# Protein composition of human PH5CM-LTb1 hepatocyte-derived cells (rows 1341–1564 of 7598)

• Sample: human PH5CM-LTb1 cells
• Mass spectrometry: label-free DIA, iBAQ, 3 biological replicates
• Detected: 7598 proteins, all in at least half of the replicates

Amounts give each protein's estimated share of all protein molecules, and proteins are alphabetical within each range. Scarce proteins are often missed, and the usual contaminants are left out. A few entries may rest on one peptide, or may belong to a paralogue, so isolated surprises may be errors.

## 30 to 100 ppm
• ACBD3
• ADPRS
• ADSL
• AHCYL2
• AK6
• ANLN
• AP2A1
• ARF5
• ARHGAP1
• ARHGDIB
• ARL8A
• ATP6V1C1
• ATP6V1G1
• BAG2
• BCAS2
• BCCIP
• BCL2L1
• BCLAF1
• BLMH
• BLVRB
• BOP1
• BPNT1
• BRIX1
• CAPN1
• CARM1
• CARS1
• CCDC50
• CCN2
• CCNB1
• CD59
• CFAP20
• CIRBP
• CISD2
• CKAP5
• CNP
• COMMD5
• COPS2
• COPS3
• COPS6
• CSNK1A1
• CTNNBL1
• CTSB
• CTSZ
• DARS2
• DDAH1
• DDAH2
• DDX18
• DDX23
• DDX42
• DDX56
• DERL1
• DHCR24
• DHCR7
• DNAJA2
• DNAJB11
• DPM3
• DYNC1LI2
• EHD2
• EIF2AK2
• EIF3M
• EMC7
• FADD
• FAF1
• FAM98B
• FXR1
• GAR1
• GHITM
• GINS1
• GINS2
• GNAI2
• GNAI3
• GNB1
• GORASP2
• GPD2
• GSDMD
• GYG1
• H2AC21
• HCCS
• HEXB
• HIBADH
• HLA-B
• HMGN1
• HMOX2
• HNRNPH2
• HSD17B12
• IARS2
• IDE
• IDH3B
• IK
• IMPA1
• ISG15
• KLC2
• KPNA1
• LACTB2
• LAMTOR1
• LIN7A
• LLPH
• LMO7
• LPP
• LRRC20
• LSM1
• MAGED2
• MAVS
• MESD
• MOB1B
• MRPL17
• MRPL49
• MRPL58
• MRPS15
• MRPS21
• MRPS27
• MRRF
• MSH6
• MTCH2
• MVP
• MYH11
• NAMPT
• NAT10
• NAXE
• NCBP2
• NDUFA5
• NDUFS1
• NDUFV1
• NDUFV2
• NECAP2
• NEK7
• NIBAN2
• NIT2
• NKRF
• NNT
• NOL7
• NOSIP
• NPM3
• NSA2
• NT5C2
• NUP153
• NUP155
• NUP37
• NXF1
• PACSIN3
• PAIP1
• PBK
• PDE12
• PFDN5
• PGM2
• PLPBP
• PMPCB
• PMVK
• PNO1
• PNPT1
• POLA1
• POLDIP3
• POLR1D
• POLR2B
• POLR2H
• POP1
• PPP6C
• PPT1
• PRPF40A
• PRPF6
• PRRC2C
• PTK2
• PTPN1
• PYM1
• QDPR
• QKI
• QNG1
• QTRT1
• RAB21
• RAB3B
• RAB3D
• RAB8A
• RAD23A
• RAD50
• RASSF2
• RBM22
• RBMS2
• RER1
• REXO2
• RFC3
• RNMT
• RRP15
• RTF1
• SAE1
• SAMHD1
• SART1
• SERPINE1
• SFN
• SLC2A1
• SLC35A4
• SMAD1
• SMARCA5
• SMNDC1
• SMS
• SNAP29
• SON
• SSU72
• SYAP1
• TECR
• TIMM23
• TIPRL
• TMCO1
• TMX2
• TOMM20
• TOMM40
• TPX2
• TRIM25
• TSG101
• TUBA4A
• TUBB3
• TWF1
• UBFD1
• UBL4A
• UBLCP1
• UQCRB
• USO1
• VAMP8
• VBP1
• VPS4B
• WARS1
• WDR18
• XPNPEP1
• ZNF706
• ZNRD2